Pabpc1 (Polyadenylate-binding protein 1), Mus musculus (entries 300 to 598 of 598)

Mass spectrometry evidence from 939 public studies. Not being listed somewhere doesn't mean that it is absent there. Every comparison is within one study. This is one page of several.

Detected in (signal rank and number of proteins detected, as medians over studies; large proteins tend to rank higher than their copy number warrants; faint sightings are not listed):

prostate [no. 570 of 3100 (2 studies, 520 to 620)]
ear dermis [no. 460 of 2000 (1 study)]
spinal cord [no. 590 of 3300 (5 studies, 230 to 750)]
podocytes [no. 770 of 5500 (2 studies, 320 to 1200)]
2-cell embryo [no. 450 of 1800 (2 studies, 440 to 460)]
subcutaneous adipose tissue [no. 830 of 6200 (2 studies, 790 to 880)]
brown adipose tissue [no. 660 of 3800 (12 studies, middle half 600 to 740)]
nucleus accumbens [no. 450 of 1700 (4 studies, 380 to 690)]
dentate gyrus [no. 680 of 3800 (2 studies, 660 to 700)]
corpus callosum [no. 800 of 5100 (2 studies, 570 to 1000)]
aortic arch [no. 500 of 1900 (2 studies, 290 to 700)]
aorta [no. 600 of 2800 (6 studies, 550 to 860)]
Renca cells [no. 350 of 920 (1 study)]
muscle [no. 680 of 3500 (2 studies, 470 to 900)]
kidney cortex [no. 480 of 1700 (2 studies, 320 to 640)]
medial prefrontal cortex [no. 570 of 2400 (1 study)]
intestinal crypts [no. 740 of 3800 (2 studies, 190 to 1300)]
back skin dermis [no. 540 of 1900 (1 study)]
olfactory bulb [no. 760 of 3600 (3 studies, 500 to 1000)]
brain endothelial cells [no. 700 of 3100 (7 studies, 140 to 1100)]
Purkinje cells [no. 660 of 2600 (1 study)]
cornea (Mus musculus with Homo sapiens) [no. 380 of 830 (1 study)]
nucleus pulposus [no. 880 of 4300 (1 study)]
muscle-tendon junction [no. 840 of 3400 (1 study)]
intestinal dendritic cells [no. 350 of 580 (1 study)]
MC3T3 cells [no. 320 of 480 (1 study)]
oocytes and preimplantation embryos [no. 780 of 2600 (1 study)]
small mesenteric artery [no. 500 of 1100 (1 study)]
aortic root [no. 760 of 2400 (1 study)]
tendon [no. 840 of 3000 (2 studies, 520 to 1200)]
cone photoreceptors [no. 520 of 1100 (1 study)]
heart [no. 1000 of 4000 (28 studies, middle half 750 to 1400)]
heart left ventricle [no. 860 of 2900 (7 studies, 340 to 1200)]
right atrium [no. 1200 of 5500 (2 studies, 940 to 1400)]
renal proximal tubule cells [no. 730 of 2000 (1 study)]
tear fluid [no. 590 of 1300 (2 studies, 530 to 640)]
skeletal muscle [no. 960 of 3500 (12 studies, middle half 860 to 1200)]
blood plasma [no. 670 of 1700 (2 studies, 660 to 680)]
sperm [no. 1100 of 4200 (3 studies, 600 to 1500)]
peripheral nerve [no. 900 of 2900 (1 study)]
left atrium [no. 1200 of 5300 (2 studies, 1000 to 1400)]
medial forebrain bundle [no. 670 of 1500 (1 study)]
ventral mesencephalon [no. 670 of 1500 (1 study)]
right ventricle [no. 1300 of 4900 (3 studies, 1100 to 1600)]
superior mesenteric artery [no. 910 of 2400 (1 study)]
rod photoreceptors [no. 600 of 1100 (1 study)]
cardiomyocytes [no. 790 of 1800 (3 studies, 690 to 940)]
ascites [no. 720 of 1500 (2 studies, 580 to 860)]
left ventricle [no. 1300 of 4800 (5 studies, 1000 to 1400)]
caudate putamen [no. 720 of 1500 (1 study)]
ileum (Mus musculus with Schistosoma mansoni) [no. 630 of 1100 (1 study)]
circle of Willis [no. 1200 of 4000 (1 study)]
middle cerebral artery [no. 630 of 1100 (1 study)]
cerebrospinal fluid [no. 1100 of 2800 (1 study)]
urine [no. 960 of 2000 (1 study)]
soleus muscle [no. 1400 of 4200 (7 studies, 1100 to 1900)]
extensor digitorum longus muscle [no. 1300 of 3400 (2 studies, 960 to 1600)]
gastrocnemius muscle [no. 1400 of 3400 (5 studies, 820 to 2500)]
flexor digitorum brevis muscle [no. 980 of 1700 (1 study)]
quadriceps muscle [no. 1600 of 4200 (2 studies, 750 to 2500)]
triceps brachii muscle [no. 1100 of 2000 (1 study)]
heart infarct border zone [no. 1400 of 2900 (1 study)]
tibialis anterior muscle [no. 1200 of 2000 (3 studies, 500 to 1400)]
rectus femoris muscle [no. 1600 of 2700 (1 study)]

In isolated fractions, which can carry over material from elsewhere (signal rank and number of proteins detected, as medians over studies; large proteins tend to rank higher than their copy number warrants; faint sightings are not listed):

neocortex, polysomes [no. 8 of 2000 (1 study)]
testis, 80S ribosomes [no. 7 of 1400 (1 study)]
embryonic stem cells, ribosome pellet [no. 7 of 730 (1 study)]
RAW264.7 cells, exosomes [no. 15 of 790 (1 study)]
macrophages, ribosomes [no. 23 of 1400 (1 study)]
J774 macrophages, light membranes [no. 36 of 3100 (1 study)]
embryonic stem cells, ribosome-associated proteins [no. 20 of 730 (1 study)]
embryonic fibroblasts, chromatin gradient fraction 4 [no. 37 of 1900 (1 study)]
K7M2 cells, extracellular vesicles [no. 24 of 700 (1 study)]
brain endothelial cells, extracellular vesicles [no. 70 of 4900 (1 study)]
bone marrow, cytoplasm [no. 94 of 7300 (1 study)]
embryonic fibroblasts, chromatin gradient fraction 3 [no. 37 of 990 (1 study)]
embryonic fibroblasts, chromatin gradient fraction 5 [no. 29 of 570 (1 study)]
embryonic stem cells, cytosol [no. 71 of 3300 (1 study)]
4T1 cells, microvesicles [no. 27 of 460 (1 study)]
liver, extracellular matrix [no. 71 of 2800 (1 study)]
embryonic stem cells, mitotic chromosomes [no. 75 of 3100 (1 study)]
embryonic stem cells, nucleus [no. 90 of 4200 (3 studies, 79 to 170)]
MIN6 cells, culture medium [no. 47 of 1100 (1 study)]
pancreas, soluble fraction [no. 93 of 4000 (1 study)]
iKras PDAC cells, RNA-bound proteins (OOPS interface) [no. 69 of 2200 (1 study)]
SCLC cells, extracellular vesicles [no. 71 of 2300 (1 study)]
neocortex, 80S ribosomes [no. 72 of 2200 (1 study)]
MH-S cells, extracellular vesicles [no. 110 of 4300 (1 study)]
pachytene/diplotene/diakinesis spermatocytes, chromatin [no. 78 of 2000 (1 study)]
frontal cortex, synaptosomes [no. 100 of 3000 (1 study)]
RAW264.7 osteoclast-like cells, extracellular vesicles [no. 46 of 610 (1 study)]
embryonic fibroblasts, membranes [no. 110 of 3700 (1 study)]
bone marrow, membranes [no. 180 of 8500 (1 study)]
B16-F10 cells, protein aggregates [no. 71 of 1400 (1 study)]
embryonic tissues, ribosomes [no. 49 of 570 (1 study)]
liver, post-nuclear supernatant [no. 130 of 3800 (1 study)]
pluripotent stem cells, chromatin [no. 160 of 5600 (1 study)]
brain, nucleus [no. 120 of 3100 (1 study)]
dermal microvascular endothelial cells, extracellular vesicles [no. 140 of 3300 (1 study)]
cortical neurons, membranes [no. 100 of 1900 (1 study)]
HCA1 hepatocellular carcinoma cells, extracellular vesicles [no. 57 of 560 (1 study)]
embryonic stem cells, acid-extracted histones [no. 68 of 720 (2 studies, 61 to 74)]
stem cells, chromatin [no. 170 of 4300 (1 study)]
Matrigel, extracellular matrix [no. 56 of 460 (1 study)]
hepatic stellate cells, cytosol [no. 150 of 3100 (1 study)]
4T1 cells, extracellular vesicles [no. 90 of 1100 (1 study)]
small intestinal epithelial cells, cytosol [no. 190 of 4900 (1 study)]
retina photoreceptor segments, photoreceptor segments [no. 150 of 3000 (1 study)]
bone marrow neutrophils, neutrophil extracellular traps [no. 190 of 4600 (1 study)]
intestinal organoids, mitochondria [no. 150 of 2700 (1 study)]
B16-F10 cells, extracellular vesicles [no. 110 of 1400 (2 studies, 63 to 160)]
liver, nuclear extract [no. 240 of 6500 (1 study)]
C2C12 cells, cytoplasm [no. 240 of 6900 (1 study)]
pancreatic cancer cells, culture medium [no. 160 of 2800 (1 study)]
kidney, ribosomes [no. 55 of 310 (1 study)]
RAW264.7 cells, extracellular vesicles [no. 95 of 930 (1 study)]
hepatic stellate cells, membranes [no. 190 of 3900 (1 study)]
RAW264.7 cells, phagosomes [no. 170 of 2800 (1 study)]
brain endothelial cells, culture medium [no. 150 of 2000 (1 study)]
cortical cultures, culture medium (Mus musculus with Human alphaherpesvirus 1) [no. 170 of 2600 (1 study)]
mesothelial cells, cytosol [no. 220 of 4200 (1 study)]
mesothelial cells, membranes [no. 270 of 6000 (1 study)]
spinal cord, insoluble fraction [no. 220 of 3800 (1 study)]
bone marrow-derived macrophages, phagosomes [no. 160 of 2100 (1 study)]
astrocytes, culture medium [no. 210 of 3400 (1 study)]
blood plasma, extracellular vesicles [no. 140 of 1500 (1 study)]
embryonic fibroblasts, chromatin gradient fraction 2 [no. 160 of 1900 (1 study)]
cortical cultures, culture medium [no. 180 of 2500 (1 study)]
bone marrow neutrophils, neutrophil extracellular traps (Mus musculus with SFTS virus) [no. 240 of 4200 (1 study)]
liver, ribosomes [no. 61 of 280 (1 study)]
kidney, nuclear extract [no. 330 of 7200 (1 study)]
primary hepatocytes, insoluble fraction [no. 180 of 2200 (1 study)]
retina, membranes [no. 250 of 4200 (1 study)]
cerebral cortex, cytosol [no. 360 of 8200 (1 study)]
dental epithelium, nucleus [no. 180 of 2000 (1 study)]
cancer-associated fibroblasts, culture medium [no. 240 of 3400 (1 study)]
small intestinal epithelial cells, membranes [no. 330 of 6400 (1 study)]
primary hepatocytes, culture medium [no. 220 of 2900 (1 study)]
Tm1 cells, culture medium [no. 130 of 940 (1 study)]
primary myoblasts, cytoplasm [no. 260 of 3800 (1 study)]
iKras PDAC cells, OOPS organic phase [no. 220 of 2600 (1 study)]
GT1-7 cells, light organelle pellet [no. 250 of 3500 (1 study)]
embryonic fibroblasts, culture medium [no. 200 of 2300 (2 studies, 190 to 220)]
liver, nucleus [no. 220 of 2800 (1 study)]
B16-F1 cells, extracellular vesicles [no. 160 of 1500 (1 study)]
Melan-a cells, culture medium [no. 130 of 850 (1 study)]
bone marrow-derived dendritic cells, phagosomes [no. 210 of 2300 (1 study)]
67NR cells, extracellular vesicles [no. 100 of 510 (1 study)]
brain, ribosomes [no. 83 of 340 (1 study)]
hippocampus, cytosol [no. 400 of 7800 (1 study)]
GT1-7 cells, mitochondria [no. 280 of 3400 (1 study)]
placenta, extracellular vesicles [no. 170 of 1200 (1 study)]
C2C12 cells, nucleus [no. 360 of 5800 (1 study)]
E0771 LM2 cells, plasma membrane [no. 270 of 3300 (1 study)]
embryonic fibroblasts, cytoplasm [no. 210 of 2000 (1 study)]
pancreatic cancer cell lines, culture medium [no. 120 of 650 (1 study)]
RAW264.7 cells, culture medium [no. 130 of 680 (1 study)]
epiblast stem cells, chromatin [no. 320 of 4000 (1 study)]
brown adipocytes, mitochondria [no. 290 of 3200 (1 study)]
lung, nuclear extract [no. 440 of 7400 (1 study)]
cerebral cortex, synaptic fraction [no. 210 of 1700 (1 study)]
MC38 cells, culture medium [no. 220 of 1800 (1 study)]
gonadal white adipocytes, culture medium [no. 440 of 6900 (1 study)]
embryonic stem cells, nuclear extract [no. 310 of 3200 (2 studies, 150 to 460)]
leptotene/zygotene spermatocytes, chromatin [no. 230 of 1700 (1 study)]
bone marrow-derived macrophages, culture medium [no. 200 of 1200 (1 study)]
B16-F1R2 cells, extracellular vesicles [no. 230 of 1500 (1 study)]
cerebral cortex, synaptoneurosomes [no. 550 of 8600 (1 study)]
9091 pancreatic cancer cells, culture medium [no. 310 of 2700 (1 study)]
MIN6 cells, extracellular vesicles [no. 200 of 1100 (1 study)]
cytotoxic T cells, extracellular vesicles [no. 200 of 1100 (2 studies, 97 to 300)]
lung, soluble fraction [no. 270 of 1900 (1 study)]
liver, cytoplasm [no. 500 of 6600 (1 study)]
liver, mitochondria [no. 290 of 2200 (3 studies, 260 to 640)]
hepatocytes, culture medium [no. 230 of 1400 (1 study)]
Neuro-2a cells, soluble fraction [no. 230 of 1300 (1 study)]
brown adipose tissue, mitochondria [no. 430 of 4300 (1 study)]
inferior colliculus, synaptosome-enriched P2 fraction [no. 460 of 4700 (1 study)]
retina outer nuclear layer, outer nuclear layer [no. 380 of 3200 (1 study)]
Renca cells, extracellular vesicles [no. 190 of 840 (1 study)]
Neuro-2a cells, insoluble fraction [no. 200 of 800 (1 study)]
bone marrow c-Kit+ cells, culture medium [no. 230 of 1000 (1 study)]
cerebral cortex, synaptosomes [no. 570 of 6400 (2 studies, 410 to 730)]
liver, extracellular vesicles [no. 290 of 1400 (1 study)]
cultured cancer cell lines, extracellular vesicles [no. 300 of 1400 (1 study)]
hippocampus, P2 membrane fraction [no. 450 of 2900 (1 study)]
embryonic stem cells, chromatin [no. 510 of 3500 (5 studies, 350 to 1700)]
splenic dendritic cells, intracellular compartment [no. 330 of 1500 (1 study)]
8661 pancreatic cancer cells, culture medium [no. 440 of 2600 (1 study)]
brain microvessels, microvascular fragments [no. 830 of 9100 (1 study)]
C2C12 myotubes, culture medium [no. 300 of 1200 (1 study)]
T-cell blasts, T-cell immunological synaptosomes [no. 500 of 3300 (1 study)]
lung, insoluble fraction [no. 390 of 2000 (1 study)]
forebrain excitatory neurons, nucleus [no. 420 of 2100 (1 study)]
T-cell blasts, exosomes [no. 520 of 3100 (1 study)]
heart, membranes [no. 710 of 4900 (1 study)]
brain, synaptoneurosomes [no. 670 of 4300 (1 study)]
early differentiated embryonic stem cells, chromatin [no. 660 of 4200 (1 study)]
brain, synaptic vesicles [no. 580 of 3100 (1 study)]
liver, membranes [no. 620 of 3500 (1 study)]
brain, pericentric heterochromatin [no. 560 of 2800 (1 study)]
hippocampus, soluble fraction [no. 410 of 1500 (1 study)]
heart, decellularized extracellular matrix [no. 570 of 2600 (1 study)]
hippocampus, synaptosomes [no. 720 of 3900 (6 studies, 400 to 820)]
brain, membranes [no. 750 of 3900 (3 studies, 720 to 770)]
striatum, synaptosomes [no. 1200 of 7800 (1 study)]
cortical neuron soma, soma [no. 1100 of 5800 (1 study)]
brain, mitochondria [no. 700 of 2400 (1 study)]
gastrocnemius muscle, soluble fraction [no. 970 of 4300 (1 study)]
heart left ventricle, soluble fraction [no. 1000 of 3800 (1 study)]
cortical neuron neurites, neurites [no. 1300 of 4500 (1 study)]

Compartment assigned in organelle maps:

40s ribosomal subunit [E14TG2a cells]
40S ribosome [E14TG2a cells]

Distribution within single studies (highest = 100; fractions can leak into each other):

blastocyst 100, morula 47, 8-cell embryo 25, germinal vesicle oocytes 20, down to 2-cell embryo 11
thymus 100, spleen 57, lung 34, kidney 20
blastocyst 100, morula 99, 8-cell embryo 70, 4-cell embryo 48, down to MII oocytes 41
brain nucleus 100, liver nucleus 48, brain pericentric heterochromatin 23, liver pericentric heterochromatin 3
tendon 100, muscle-tendon junction 49, skeletal muscle 42
liver 100, kidney 68, brain 54
small intestine 100, liver 86, bone marrow 66, stomach 59, down to skeletal muscle 21
paw skin 100, dorsal root ganglion 64, dorsal spinal cord 35, sciatic nerve 24
fractions of neural stem cells: cytosol 100, whole 68, nucleus 42
fractions of 4T1 cells: small extracellular vesicles 100, large extracellular vesicles 86, blebbisomes 59, 2800 g pellet 41, down to motile vesicles 29

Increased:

adipocyte-derived extracellular vesicles from epididymal white adipose tissue of male C57BL/6J mice, isolated by size-exclusion chromatography; obese vs lean mice, SEC-isolated AdEVs: 7.2x (n=4)
aorta of Ldlr-deficient mice; high-fat diet vs regular chow diet, 6 months: 1.6x (n=4)
primary B cells from mouse lymph nodes, activated in culture; LPS + IL-4 stimulation vs naive: 2.1x (n=3)
primary B cells from mouse lymph nodes; activated vs naive: 2.4x (n=3)
CD19+ B cells sorted from lymph nodes of adult C57BL/6 mice; LPS and IL-4 (24 h) vs naive: 2.7x (n=3)
B cells purified from lymph nodes of adult C57BL/6 mice; anti-CD40 + IL-4 (40 h) vs naive: 1.8x (n=3)
B cells purified from lymph nodes of adult C57BL/6 mice; anti-IgM (40 h) vs naive: 2.3x (n=3)
B cells purified from lymph nodes of adult C57BL/6 mice; anti-IgM + anti-CD40 (40 h) vs naive: 2.6x (n=3)
B cells purified from lymph nodes of adult C57BL/6 mice; anti-IgM + anti-CD40 + IL-4 (40 h) vs naive: 2.4x (n=3)
B cells purified from lymph nodes of adult C57BL/6 mice; anti-IgM + IL-4 (40 h) vs naive: 2.1x (n=3)
blastocysts from C57BL/6J female x PWK/PhJ male mice, cultured in vitro from 8-cell embryos vs full-grown oocytes of C57BL/6J female mice; blastocyst vs full-grown oocyte: 2.8x (n=2)
naive CD4 T cells sorted from lymph nodes of mice; 24 h anti-CD3/CD28 activation vs resting, wild type: 2.2x (n=3)
primary CD4+ T cells from mice transduced with an empty vector; CD3/CD28 activation for 24 h vs non-stimulated, empty vector: 1.5x (n=4)
CD8+ T cells from wild-type mice; CD3/CD28 stimulation for 48 h vs not stimulated, Foxk1 knockout: 2.2x (n=4)
decellularized extracellular matrix of colon from mice; DSS colitis day 10 vs healthy: 1.9x (n=5)
decellularized extracellular matrix of colon from mice; DSS colitis day 38 vs healthy: 2.5x (n=5)
gastrocnemius muscle of adult male mice; COX10 knockout vs wild type: 1.6x (n=3)
medium conditioned for 24 h by gonadal white adipose tissue adipocytes from high-fat-diet-fed mice; medium from Atg7 knockout adipocytes vs medium from wild type adipocytes, both on high-fat diet: 1.5x (n=4)
heart tissue of mice; heterozygous Chchd10 mutant knock-in vs wild type: 1.4x (n=4)
hearts of mice; AAV wild-type Rbm20 vs PBS, in wild-type mice: 1.6x (n=4)
mitochondria isolated from liver of adult C3H/HeJ mice; DEN-induced tumor vs nontumor tissue of DEN-treated mice: 2.8x (n=9)
liver of LAP-tTA/tetO-MYC mice; MYC-driven hepatocellular carcinoma (MYC on) vs normal liver (MYC off): 3x (n=9)
liver of adult C57BL/6 mice; NRF1 knockout vs control: 1.7x (n=12)
mouse oocytes and pre-implantation embryos, zona pellucida removed; morula vs 8-cell embryo: 1.8x (n=2)
naive CD4+ T cells purified from spleens of mice; 24 h activation with anti-CD3/CD28 vs resting, young mice: 2.7x (n=3)
serum-free culture medium (secretome) of mouse RAW264.7 macrophages; repeated LPS stimulation (LPS-tolerant) vs single LPS stimulation: 1.6x (n=4)
sorted blood reticulocytes of mice; Ube2h conditional knockout vs wild type: 1.7x (n=3)
sorted blood reticulocytes of mice; Ube2h conditional knockout (Vav1-Cre) vs wild type: 1.6x (n=3)
sorted blood reticulocytes of mice; Maea conditional knockout (Vav1-Cre) vs wild type: 1.7x (n=2)
flow-sorted splenic CD4+ T cells from Plasmodium chabaudi-infected mice at day 6 of infection; activated (CD11a-positive) vs control (CD11a-negative) CD4+ T cells, in P2rx7 knockout mice: 1.9x (n=3)

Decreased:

secreted proteins in concentrated culture supernatant of mouse 9091 pancreatic cancer cells; trametinib plus nintedanib (3 days) vs untreated: 1.5x (n=3)
secreted proteins in concentrated culture supernatant of mouse 9091 pancreatic cancer cells; trametinib plus nintedanib (7 days) vs untreated: 1.8x (n=3)
mouse Ba/F3 cells expressing FLT3-ITD with the insertion in the juxtamembrane domain; quizartinib (24 h) vs untreated: 1.6x (n=4)
conditioned medium (secretome) of cultured wild-type mouse bone marrow-derived macrophages; M1 polarisation vs M0, wild-type macrophages: 1.8x (n=4)
brain of C57BL/6J mice; 4 weeks vs 1 week of age: 1.5x (n=9)
chromatin purified by SPACE from 46C mouse embryonic stem cells; 2i + LIF medium vs serum + LIF medium: 1.5x (n=2)
mouse CCE embryonic stem cells; Lsd1 knockout vs wild type: 1.3x (n=4)
ultrapure mitochondria isolated from hearts of 17-week-old mice; Ssbp1 knockout vs control: 2.3x (n=5)
neutrophils differentiated from mouse Hoxb8 cells for 4 days vs mouse Hoxb8 cell-derived progenitors, before differentiation; day 4 neutrophils vs day 0 progenitors, control cells: 1.6x (n=3)
extracellular vesicles from J774 mouse macrophage cultures; Coxiella burnetii infection vs uninfected: 1.7x
ultrapure mitochondria isolated from liver of adult male C57BL/6N mice on a chow diet; IMT vs vehicle, both on a chow diet: 2.2x (n=3)
oocytes isolated from mouse ovaries; postnatal day 15 vs day 10: 2x (n=6)
islets of Langerhans from young adult mice; beta-cell Atg7 knockout vs littermate control: 1.3x (n=3)
primary hepatocytes isolated from liver of adult male C57BL/6NTac mice and 2D-cultured vs liver of adult male C57BL/6NTac mice; 24 h 2D culture of primary hepatocytes vs whole liver: 1.7x (n=8)
testis of 11-month-old male mice; human aromatase overexpression (AROM+) vs wild type: 1.7x (n=3)

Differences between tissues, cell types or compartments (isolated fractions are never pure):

extracellular vesicles from mouse 4T1 breast cancer cells; MoVes vs small EVs: 3.1x lower (n=3)
extracellular vesicles from mouse 4T1 breast cancer cells; MoVes vs large EVs: 3.4x lower (n=3)
Mus musculus synaptic membranes; cerebellum vs hippocampus, males: 1.6x higher (n=4)
Mus musculus; distal vs proximal colon epithelium: 1.5x lower (n=4)
Mus musculus; dorsal spinal cord vs dorsal root ganglia: 1.8x lower (n=6)
Mus musculus nuclear extract; kidney vs liver, ZT4: 1.6x lower (n=3)
Mus musculus nuclear extract; kidney vs liver, ZT7: 1.7x lower (n=3)
Mus musculus nuclear extract; kidney vs liver, ZT10: 2.3x lower (n=3)
Mus musculus; liver vs kidney: 1.4x higher (n=4)
Mus musculus; liver vs brain: 1.7x higher (n=2)
Mus musculus liver; pericentric heterochromatin vs whole nuclei, liver: 5.6x lower (n=3)
Mus musculus; liver vs brain: 1.8x higher (n=2)
Mus musculus nuclear extract; lung vs liver, ZT7: 2.7x lower (n=3)
Mus musculus nuclear extract; lung vs liver, ZT10: 2x lower (n=3)
mouse neural stem cells; nucleus vs whole cell input: 1.6x lower (n=4)
mouse neural stem cells; nucleus vs cytosol: 2.4x lower (n=4)
Mus musculus; preCFU-E vs preMegE, both wild type: 1.5x higher (n=3)
Mus musculus; outer nuclear layer vs photoreceptor segments, in control mice: 3.2x lower (n=6)
Mus musculus T-cell blasts; TIS vs parental cell lysate: 3.9x lower (n=3)
Mus musculus T-cell blasts; exosomes vs parental cell lysate: 2.8x lower (n=3)
Mus musculus T-cell blasts; TIS vs parental cell lysate: 3.5x lower (n=3)
Mus musculus T-cell blasts; exosomes vs parental cell lysate: 1.7x lower (n=3)
soleus muscle of mice, dissected into parts; tendon vs central muscle: 2.2x higher (n=4)
soleus muscle of mice, dissected into parts; tendon vs muscle-tendon junction: 1.8x higher (n=4)
Mus musculus; thymus vs spleen: 1.5x higher (n=3)

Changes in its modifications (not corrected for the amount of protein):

Y194 phosphotyrosine (P29341): mouse NMuMG mammary epithelial cells stably expressing the indicated construct; Fgfr2 lacking exon 18 vs full-length Fgfr2: 2.2x higher (n=3)
Y291 phosphotyrosine (P29341): mouse NMuMG mammary epithelial cells stably expressing the indicated construct; Fgfr2 lacking exon 18 vs full-length Fgfr2: 2x higher (n=3)
Y297 phosphotyrosine (P29341): mouse NMuMG mammary epithelial cells stably expressing the indicated construct; Fgfr2 lacking exon 18 vs full-length Fgfr2: 2.4x higher (n=3)
Y364 phosphorylation (P29341): mouse NMuMG mammary epithelial cells stably expressing the indicated construct; Fgfr2 lacking exon 18 overexpression vs GFP: quantified only in Fgfr2-dE18 (n=4)
Y364 phosphorylation (P29341): mouse NMuMG mammary epithelial cells stably expressing the indicated construct; Fgfr2 lacking exon 18 vs full-length Fgfr2: 2.7x higher (n=4)
Y382 phosphotyrosine (P29341): mouse NMuMG mammary epithelial cells stably expressing the indicated construct; Fgfr2 lacking exon 18 vs full-length Fgfr2: 2.3x higher (n=3)